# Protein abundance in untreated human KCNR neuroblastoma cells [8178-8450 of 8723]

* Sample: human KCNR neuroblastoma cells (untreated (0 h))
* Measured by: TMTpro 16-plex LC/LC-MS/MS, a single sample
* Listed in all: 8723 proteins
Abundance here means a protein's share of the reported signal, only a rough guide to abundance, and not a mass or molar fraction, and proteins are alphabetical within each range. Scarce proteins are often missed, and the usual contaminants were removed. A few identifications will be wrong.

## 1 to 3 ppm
gene	accession	protein_name
ABCB5	Q2M3G0	ATP-binding cassette sub-family B member 5
ACVR1B	P36896	Activin receptor type-1B
ADCY6	O43306	Adenylate cyclase type 6
ADPRH	P54922	ADP-ribosylhydrolase ARH1
ADPRHL1	A0A0U1RQK4	[Protein ADP-ribosylarginine] hydrolase-like protein 1
AFF1	P51825	AF4/FMR2 family member 1
AIF1L	Q9BQI0	Allograft inflammatory factor 1-like
ALDH1L1	O75891	Cytosolic 10-formyltetrahydrofolate dehydrogenase
AMMECR1L	Q6DCA0	AMMECR1-like protein
AMZ2	Q86W34	Archaemetzincin-2
ANKH	Q9HCJ1	Mineralization regulator ANKH
ANPEP	P15144	Aminopeptidase N
AP4B1	Q9Y6B7	AP-4 complex subunit beta-1
APLP1	P51693	Amyloid beta precursor like protein 1
ARHGAP28	Q9P2N2	Rho GTPase-activating protein 28
ARID3B	Q8IVW6	AT-rich interactive domain-containing protein 3B
ARL2BP	Q9Y2Y0	ADP-ribosylation factor-like protein 2-binding protein
ARL5B	Q96KC2	ADP-ribosylation factor-like protein 5B
ASIC1	P78348	Acid-sensing ion channel 1
ASNSD1	Q9NWL6	Asparagine synthetase domain-containing protein 1
ATP5MF	P56134	ATP synthase F(0) complex subunit f, mitochondrial
B3KR18	B3KR18	cDNA FLJ33480 fis, clone BRAMY2002799, highly similar to Homo sapiens HECT, C2 and WW domain containing E3 ubiquitin protein ligase 1 (HECW1), mRNA
B4DV17	B4DV17	cDNA FLJ53209, weakly similar to Mus musculus centromere protein T (Cenpt), mRNA
B7Z5Y7	B7Z5Y7	cDNA FLJ53090, moderately similar to RNA-binding motif, single-stranded-interacting protein 2
BACH1	O14867	Transcription regulator protein BACH1
BET1	O15155	BET1 homolog
BNIP2	Q12982	BCL2/adenovirus E1B 19 kDa protein-interacting protein 2
BSDC1	Q9NW68	BSD domain-containing protein 1
BTG3	Q14201	Protein BTG3
C1GALT1	Q9NS00	Glycoprotein-N-acetylgalactosamine 3-beta-galactosyltransferase 1
C1orf43	Q9BWL3	Protein C1orf43
CAPN6	Q9Y6Q1	Calpain-6
CARMIL3	Q8ND23	Capping protein, Arp2/3 and myosin-I linker protein 3
CARNS1	A5YM72	Carnosine synthase 1
CASD1	Q96PB1	N-acetylneuraminate (7)9-O-acetyltransferase
CBX6	O95503	Chromobox protein homolog 6
CCDC136	Q96JN2	Coiled-coil domain-containing protein 136
CCDC69	A6NI79	Coiled-coil domain-containing protein 69
CCNC	P24863	Cyclin-C
CCND1	P24385	G1/S-specific cyclin-D1
CD248	Q9HCU0	Endosialin
CDCA3	Q99618	Cell division cycle-associated protein 3
CDKN1C	P49918	Cyclin-dependent kinase inhibitor 1C
CDKN2A	P42771	Cyclin-dependent kinase inhibitor 2A
CENPK	Q9BS16	Centromere protein K
CENPP	Q6IPU0	Centromere protein P
CENPS	Q8N2Z9	Centromere protein S
CENPT	Q96BT3	Centromere protein T
CENPX	A8MT69	Centromere protein X
CEP89	Q96ST8	Centrosomal protein of 89 kDa
CFAP97	Q9P2B7	Cilia- and flagella-associated protein 97
CHKA	P35790	Choline kinase alpha
CHST3	Q7LGC8	Carbohydrate sulfotransferase 3
CHURC1	Q8WUH1	Protein Churchill
CNKSR3	Q6P9H4	Connector enhancer of kinase suppressor of ras 3
COL6A2	P12110	Collagen alpha-2(VI) chain
COLEC12	Q5KU26	Collectin-12
COMMD6	Q7Z4G1	COMM domain-containing protein 6
COX18	Q8N8Q8	Cytochrome c oxidase assembly protein COX18, mitochondrial
COX20	Q5RI15	Cytochrome c oxidase assembly protein COX20, mitochondrial
CPLANE1	Q9H799	Ciliogenesis and planar polarity effector 1
CRAMP1	Q96RY5	Protein cramped-like
CRELD2	Q6UXH1	Protein disulfide isomerase CRELD2
CRISPLD1	Q9H336	Cysteine-rich secretory protein LCCL domain-containing 1
CSPG4	Q6UVK1	Chondroitin sulfate proteoglycan 4
DCC	P43146	Netrin receptor DCC
DCUN1D3	Q8IWE4	DCN1-like protein 3
DCUN1D4	Q92564	DCN1-like protein 4
DERL2	Q9GZP9	Derlin-2
DKFZp434B2119	Q9NT50	2-phosphoxylose phosphatase 1
DKFZp761O1618	Q69YS5	Uncharacterized protein DKFZp761O1618
DNAJA4	Q8WW22	DnaJ homolog subfamily A member 4
DOCK9	Q9BZ29	Dedicator of cytokinesis protein 9
ELF2	Q15723	ETS-related transcription factor Elf-2
ENG	P17813	Endoglin
EPG5	Q9HCE0	Ectopic P granules protein 5 homolog
EPS8	Q12929	Epidermal growth factor receptor kinase substrate 8
FAM133B	Q5BKY9	Protein FAM133B
FAM234B	A2RU67	Protein FAM234B
FAM83D	Q9H4H8	Protein FAM83D
FBXL15	Q9H469	F-box/LRR-repeat protein 15
FBXL4	Q9UKA2	F-box/LRR-repeat protein 4
FBXO21	O94952	F-box only protein 21
FBXW4	A0A5F9UQ55	F-box/WD repeat-containing protein 4
FGFR1	P11362	Fibroblast growth factor receptor 1
FZR1	Q9UM11	Fizzy-related protein homolog
GARRE1	O15063	Granule associated Rac and RHOG effector protein 1
GBP4	Q96PP9	Guanylate-binding protein 4
GCSH	P23434	Glycine cleavage system H protein, mitochondrial
GLI4	P10075	Zinc finger protein GLI4
GLYCTK	Q8IVS8	Glycerate kinase
GPBP1L1	Q9HC44	Vasculin-like protein 1
GPR107	Q5VW38	Protein GPR107
GPS2	Q13227	G protein pathway suppressor 2
GPSM2	P81274	G-protein-signaling modulator 2
GTF2H2	Q13888	General transcription factor IIH subunit 2
GXYLT1	Q4G148	Glucoside xylosyltransferase 1
HEG1	Q9ULI3	Protein HEG homolog 1
HOXD11	P31277	Homeobox protein Hox-D11
HSPBAP1	Q96EW2	HSPB1-associated protein 1
IFI44	Q8TCB0	Interferon-induced protein 44
IFT22	Q9H7X7	Intraflagellar transport protein 22 homolog
ISCA2	Q86U28	Iron-sulfur cluster assembly 2 homolog, mitochondrial
ITGA7	Q13683	Integrin alpha-7
ITGB3BP	Q13352	Centromere protein R
ITPKC	Q96DU7	Inositol-trisphosphate 3-kinase C
JPH3	Q8WXH2	Junctophilin-3
KIAA0753	Q2KHM9	Protein moonraker
KIAA0930	Q6ICG6	Uncharacterized protein KIAA0930
KIT	P10721	Mast/stem cell growth factor receptor Kit
KLF13	Q9Y2Y9	Krueppel-like factor 13
KLF3	P57682	Krueppel-like factor 3
L3HYPDH	Q96EM0	Trans-3-hydroxy-L-proline dehydratase
LATS1	O95835	Serine/threonine-protein kinase LATS1
LETMD1	Q6P1Q0	LETM1 domain-containing protein 1
LGALS3	P17931	Galectin-3
LHPP	Q9H008	Phospholysine phosphohistidine inorganic pyrophosphate phosphatase
LIN52	Q52LA3	Protein lin-52 homolog
LLPH	Q9BRT6	Protein LLP homolog
LMAN2L	Q9H0V9	VIP36-like protein
LRRC14	Q15048	Leucine-rich repeat-containing protein 14
LRRC4C	Q9HCJ2	Leucine-rich repeat-containing protein 4C
LRRN1	Q6UXK5	Leucine-rich repeat neuronal protein 1
LUM	P51884	Lumican
LYST	Q99698	Lysosomal-trafficking regulator
MARCHF7	Q9H992	E3 ubiquitin-protein ligase MARCHF7
MFSD9	Q8NBP5	Major facilitator superfamily domain-containing protein 9
MGAT1	P26572	Alpha-1,3-mannosyl-glycoprotein 2-beta-N-acetylglucosaminyltransferase
MIIP	Q5JXC2	Migration and invasion-inhibitory protein
MINDY4	Q4G0A6	Probable ubiquitin carboxyl-terminal hydrolase MINDY-4
MITD1	Q8WV92	MIT domain-containing protein 1
MLF1	P58340	Myeloid leukemia factor 1
MRPS14	O60783	Small ribosomal subunit protein uS14m
MTHFD2L	Q9H903	Bifunctional methylenetetrahydrofolate dehydrogenase/cyclohydrolase 2, mitochondrial
MTSS1	O43312	Protein MTSS 1
NDRG2	Q9UN36	Protein NDRG2
NDST1	P52848	Bifunctional heparan sulfate N-deacetylase/N-sulfotransferase 1
NEK6	Q9HC98	Serine/threonine-protein kinase Nek6
NFATC4	Q14934	Nuclear factor of activated T-cells, cytoplasmic 4
NMT2	O60551	Glycylpeptide N-tetradecanoyltransferase 2
NOPCHAP1	Q8N5I9	NOP protein chaperone 1
NPHP4	O75161	Nephrocystin-4
NPRL3	Q12980	GATOR1 complex protein NPRL3
NPW	Q8N729	Neuropeptide W
NSUN3	Q9H649	tRNA (cytosine(34)-C(5))-methyltransferase, mitochondrial
OGG1	O15527	N-glycosylase/DNA lyase
OIP5	O43482	Protein Mis18-beta
OSBP2	Q969R2	Oxysterol-binding protein 2
OVCA2	Q8WZ82	Esterase OVCA2
P4HTM	Q9NXG6	Transmembrane prolyl 4-hydroxylase
PABIR1	Q96E09	PPP2R1A-PPP2R2A-interacting phosphatase regulator 1
PANX1	Q96RD7	Pannexin-1
PCDH7	O60245	Protocadherin-7
PCDH9	Q9HC56	Protocadherin-9
PDE4C	Q08493	3',5'-cyclic-AMP phosphodiesterase 4C
PEG3	Q9GZU2	Paternally-expressed gene 3 protein
PHACTR2	O75167	Phosphatase and actin regulator 2
PHETA1	Q8N4B1	Sesquipedalian-1
PIAS4	Q8N2W9	E3 SUMO-protein ligase PIAS4
PLCL2	Q9UPR0	Inactive phospholipase C-like protein 2
PLEKHA2	Q9HB19	Pleckstrin homology domain-containing family A member 2
POLK	Q9UBT6	DNA polymerase kappa
POLR3K	Q9Y2Y1	DNA-directed RNA polymerase III subunit RPC10
PPP1R37	O75864	Protein phosphatase 1 regulatory subunit 37
PPP1R3E	Q9H7J1	Protein phosphatase 1 regulatory subunit 3E
PPTC7	Q8NI37	Protein phosphatase PTC7 homolog
PRKD3	O94806	Serine/threonine-protein kinase D3
PROS1	P07225	Vitamin K-dependent protein S
PSMG4	Q5JS54	Proteasome assembly chaperone 4
PTPRG	P23470	Receptor-type tyrosine-protein phosphatase gamma
PTRH1	Q86Y79	Peptidyl-tRNA hydrolase
PXYLP1	Q8TE99	2-phosphoxylose phosphatase 1
QSOX1	O00391	Sulfhydryl oxidase 1
R3HCC1L	Q7Z5L2	Coiled-coil domain-containing protein R3HCC1L
RAB29	O14966	Ras-related protein Rab-7L1
RANGRF	Q9HD47	Ran guanine nucleotide release factor
RAPGEF3	O95398	Rap guanine nucleotide exchange factor 3
RBMS2	Q15434	RNA-binding motif, single-stranded-interacting protein 2
RCAN1	P53805	Calcipressin-1
RCBTB1	Q8NDN9	RCC1 and BTB domain-containing protein 1
RFX2	P48378	DNA-binding protein RFX2
RGS3	P49796	Regulator of G-protein signaling 3
RNASEL	Q05823	2-5A-dependent ribonuclease
RNF130	Q86XS8	E3 ubiquitin-protein ligase RNF130
RNF14	Q9UBS8	E3 ubiquitin-protein ligase RNF14
RNF146	Q9NTX7	E3 ubiquitin-protein ligase RNF146
RNF167	Q9H6Y7	E3 ubiquitin-protein ligase RNF167
SCARF2	Q96GP6	Scavenger receptor class F member 2
SERPINB1	P30740	Leukocyte elastase inhibitor
SESN1	Q9Y6P5	Sestrin-1
SFT2D3	Q587I9	Vesicle transport protein SFT2C
SGSM2	O43147	Small G protein signaling modulator 2
SH3RF1	Q7Z6J0	E3 ubiquitin-protein ligase SH3RF1
SHC1	P29353	SHC-transforming protein 1
SIK2	Q9H0K1	Serine/threonine-protein kinase SIK2
SLC30A5	Q8TAD4	Proton-coupled zinc antiporter SLC30A5
SLC33A1	O00400	Acetyl-coenzyme A transporter 1
SLC38A5	Q8WUX1	Sodium-coupled neutral amino acid transporter 5
SLC39A14	Q15043	Metal cation symporter ZIP14
SLC4A10	Q6U841	Sodium-driven chloride bicarbonate exchanger
SMIM13	P0DJ93	Small integral membrane protein 13
SMPD2	O60906	Sphingomyelin phosphodiesterase 2
SOX6	P35712	Transcription factor SOX-6
SPIN3	Q5JUX0	Spindlin-3
SREBF1	P36956	Sterol regulatory element-binding protein 1
SRRM4	A7MD48	Serine/arginine repetitive matrix protein 4
SSBP2	P81877	Single-stranded DNA-binding protein 2
SSH1	Q8WYL5	Protein phosphatase Slingshot homolog 1
STARD10	Q9Y365	START domain-containing protein 10
STARD4	Q96DR4	StAR-related lipid transfer protein 4
STEAP3	Q658P3	Metalloreductase STEAP3
STIL	Q15468	SCL-interrupting locus protein
STOX2	Q9P2F5	Storkhead-box protein 2
SUGCT	Q9HAC7	Succinyl-CoA:glutarate CoA-transferase
TAF1A	Q15573	TATA box-binding protein-associated factor RNA polymerase I subunit A
TBC1D17	Q9HA65	TBC1 domain family member 17
TBC1D31	Q96DN5	TBC1 domain family member 31
TBC1D7	Q9P0N9	TBC1 domain family member 7
TDRP	Q86YL5	Testis development-related protein
TEDC1	Q86SX3	Tubulin epsilon and delta complex protein 1
TESC	Q96BS2	Calcineurin B homologous protein 3
TET3	O43151	Methylcytosine dioxygenase TET3
TIMM17A	Q99595	Mitochondrial import inner membrane translocase subunit Tim17-A
TMC1	Q8TDI8	Transmembrane channel-like protein 1
TMED1	Q13445	Transmembrane emp24 domain-containing protein 1
TMEM115	Q12893	Transmembrane protein 115
TMEM59	Q9BXS4	Transmembrane protein 59
TMEM98	Q9Y2Y6	Transmembrane protein 98
TOR2A	Q8N2E6	Prosalusin
TRADD	Q15628	Tumor necrosis factor receptor type 1-associated DEATH domain protein
TRAF3	Q13114	TNF receptor-associated factor 3
TRAF4	Q9BUZ4	TNF receptor-associated factor 4
TRAPPC14	Q8WVR3	Trafficking protein particle complex subunit 14
TRAPPC5	Q8IUR0	Trafficking protein particle complex subunit 5
TREX1	Q9NSU2	Three-prime repair exonuclease 1
TRIM26	Q12899	Tripartite motif-containing protein 26
TRIT1	Q9H3H1	tRNA dimethylallyltransferase
TST	Q16762	Thiosulfate sulfurtransferase
TTC9	Q92623	Tetratricopeptide repeat protein 9A
TULP3	O75386	Tubby-related protein 3
TUSC2	O75896	Tumor suppressor candidate 2
TXNDC15	Q96J42	Thioredoxin domain-containing protein 15
TXNDC16	Q9P2K2	Thioredoxin domain-containing protein 16
TYW5	A2RUC4	tRNA wybutosine-synthesizing protein 5
UBP1	Q9NZI7	Upstream-binding protein 1
UNC13D	Q70J99	Protein unc-13 homolog D
USP35	Q9P2H5	Ubiquitin carboxyl-terminal hydrolase 35
USP54	Q70EL1	Ubiquitin carboxyl-terminal hydrolase 54
VMA12	Q8N511	Vacuolar ATPase assembly protein VMA12
VPS26C	O14972	Vacuolar protein sorting-associated protein 26C
WDR20	Q8TBZ3	WD repeat-containing protein 20
WEE1	P30291	Wee1-like protein kinase
WWOX	Q9NZC7	WW domain-containing oxidoreductase
XIRP2	A4UGR9	Xin actin-binding repeat-containing protein 2
XKR7	Q5GH72	XK-related protein 7
YAF2	Q8IY57	YY1-associated factor 2
YIF1A	O95070	Protein YIF1A
YOD1	Q5VVQ6	Ubiquitin thioesterase OTU1
ZBTB1	Q9Y2K1	Zinc finger and BTB domain-containing protein 1
ZBTB3	Q9H5J0	Zinc finger and BTB domain-containing protein 3
ZBTB9	Q96C00	Zinc finger and BTB domain-containing protein 9
ZC3H10	Q96K80	Zinc finger CCCH domain-containing protein 10
ZCCHC4	Q9H5U6	rRNA N(6)-adenosine-methyltransferase ZCCHC4
ZDHHC20	Q5W0Z9	Palmitoyltransferase ZDHHC20
ZFPM2	Q8WW38	Zinc finger protein ZFPM2
ZIK1	Q3SY52	Zinc finger protein interacting with ribonucleoprotein K
ZNF142	P52746	Zinc finger protein 142
ZNF174	Q15697	Zinc finger protein 174
ZNF486	Q96H40	Zinc finger protein 486
ZNF550	Q7Z398	Zinc finger protein 550
ZNF564	Q8TBZ8	Zinc finger protein 564
ZNF670	Q9BS34	Zinc finger protein 670
ZSCAN2	Q7Z7L9	Zinc finger and SCAN domain-containing protein 2